Felis catus HRG (Histidine-rich glycoprotein)

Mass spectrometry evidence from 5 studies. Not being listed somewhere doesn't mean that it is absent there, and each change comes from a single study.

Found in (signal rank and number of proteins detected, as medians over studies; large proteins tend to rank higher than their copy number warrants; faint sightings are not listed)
• blood serum	#18 of 860 (2 studies, 2 to 35)
• connective tissue	#250 of 1800 (1 study)
• renal medulla	#390 of 2400 (1 study)
• renal cortex	#1000 of 2600 (1 study)
• oocytes	#1600 of 3200 (1 study)
• skeletal muscle	#1400 of 2100 (1 study)